NTF2-like domain-containing protein (CELE_H29C22.1), Caenorhabditis elegans [A2V8C8]

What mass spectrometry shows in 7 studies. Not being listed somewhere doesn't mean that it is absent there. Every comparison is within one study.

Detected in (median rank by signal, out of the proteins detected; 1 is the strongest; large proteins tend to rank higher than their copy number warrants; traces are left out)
whole body [#2100 of 4900 (2 studies, 1400 to 2800)]
whole organism [#2400 of 4500 (3 studies, 2000 to 2700)]

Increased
adult day 10 vs adult day 1 — single whole adult Caenorhabditis elegans worms — quantified only in Day 10 (n=10)
day 6 vs day 0, wild type — insoluble protein aggregates from Caenorhabditis elegans — quantified only in wt D6 (n=3)
day 5 vs day 1 of adulthood, wild type — whole adult C. elegans worms — 2.3× (n=4)
day 15 vs day 1 of adulthood, wild type — whole adult C. elegans worms — 3.7× (n=4)